cat Catalase in Danio rerio

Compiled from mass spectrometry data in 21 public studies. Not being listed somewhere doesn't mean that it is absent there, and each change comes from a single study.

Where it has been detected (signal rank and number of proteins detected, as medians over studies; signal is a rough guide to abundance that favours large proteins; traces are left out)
liver: no. 30 of 3000 (2 studies, 30 to 31)
brain: no. 99 of 800 (1 study)
ventricle: no. 400 of 5000 (1 study)
atrium: no. 440 of 5300 (1 study)
retina: no. 270 of 1300 (1 study)
testis: no. 250 of 1100 (1 study)
gut: no. 180 of 480 (1 study)
PAC2 cells: no. 750 of 6400 (1 study)
embryo: no. 690 of 3800 (3 studies, 99 to 850)
sperm: no. 840 of 4700 (1 study)
gastrointestinal tract: no. 640 of 1700 (1 study)
heart atrium: no. 470 of 830 (1 study)
larva: no. 650 of 1300 (3 studies, 77 to 4100)
heart: no. 630 of 1200 (1 study)
endothelial cells: no. 920 of 2000 (1 study)
larval trunk: no. 2000 of 5700 (1 study)
eye: no. 1600 of 2700 (1 study)

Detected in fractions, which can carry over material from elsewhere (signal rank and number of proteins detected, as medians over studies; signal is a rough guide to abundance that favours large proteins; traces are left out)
skeletal muscle, mitochondria: no. 52 of 1100 (1 study)

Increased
whole eyes of adult zebrafish | bbs1 knockout vs wild type | 2.7x (n=4)

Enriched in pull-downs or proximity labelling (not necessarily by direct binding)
BONCAT (DBCO-agarose click) pull-downs from whole zebrafish larvae | AHA-labeled (4 mM, 48 h) vs unlabeled control | 3.6x (n=3)